Title: Arabidopsis thaliana At1g65230 (Transmembrane protein, putative (DUF2358)) [AT1G65230]

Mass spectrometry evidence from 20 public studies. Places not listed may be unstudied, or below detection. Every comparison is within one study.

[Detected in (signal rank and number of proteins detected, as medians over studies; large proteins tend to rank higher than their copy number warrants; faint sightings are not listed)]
seedling: #2100 of 5000 (6 studies, 1600 to 3200)
whole plant: #2100 of 4600 (3 studies, 1700 to 3200)
leaf: #1800 of 3100 (3 studies, 1400 to 2500)
shoot: #2100 of 3700 (3 studies, 1800 to 2300)

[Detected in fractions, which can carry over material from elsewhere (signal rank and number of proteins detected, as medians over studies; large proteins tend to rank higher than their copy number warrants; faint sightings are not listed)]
shoot, thylakoids: #250 of 2600 (1 study)
leaf, thylakoid membranes: #280 of 1100 (3 studies, 280 to 560)

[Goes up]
whole seedlings of Arabidopsis thaliana Col-0 grown 3 days in the dark; 24 h white light vs 0 h (etiolated): 2.3× (n=3)
whole seedlings of Arabidopsis thaliana Col-0 grown 3 days in the dark; 72 h white light vs 0 h (etiolated): 14× (n=3)
whole seedlings of Arabidopsis thaliana Col-0 grown 3 days in the dark; 96 h white light vs 0 h (etiolated): 10× (n=3)
Arabidopsis thaliana plants; carbon starvation vs control with carbon, in atg5 knockout: 2.4× (n=4)

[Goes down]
leaves of 28-day-old Arabidopsis thaliana plants; pNHP1 line vs wild type: 2.2× (n=3)
leaves of 28-day-old Arabidopsis thaliana plants; pNHP2 line vs wild type: 3.7× (n=3)